**mRNA endoribonuclease toxin LS (rnlA) in Escherichia coli [P52129]**

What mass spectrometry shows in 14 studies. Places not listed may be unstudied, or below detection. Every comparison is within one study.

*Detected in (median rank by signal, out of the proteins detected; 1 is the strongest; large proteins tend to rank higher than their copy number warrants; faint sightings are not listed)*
- biofilm — #1100 of 2400 (1 study)
- cultured cells — #1200 of 2500 (10 studies, middle half 1000 to 1500)
- cultured cells (Escherichia coli with Escherichia virus T7) — #1300 of 2700 (1 study)

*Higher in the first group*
- 5x rnpA49 amplification vs rnpA49 parent, both at 40 C [Escherichia coli K-12 MG1655 cultures]: 2.3× (n=2)

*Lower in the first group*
- CP4-57 prophage deletion vs wild type, both with pMW118 vector [Escherichia coli BW25113 cultures carrying the pMW118 vector]: quantified only in wild type (n=3)
- CP4-57 prophage deletion vs wild type, mid-log in LB [Escherichia coli MG1655 cultures]: quantified only in wild type (n=3)
- aerobic vs anaerobic growth, wild type [Escherichia coli K-12 MG1655 cells grown in MOPS glucose minimal medium]: 2.8× (n=3)
- carbon starvation (4 h in M9 salts without carbon) vs exponential growth in LB [Escherichia coli K-12 cultures grown in LB]: 6.2× (n=2)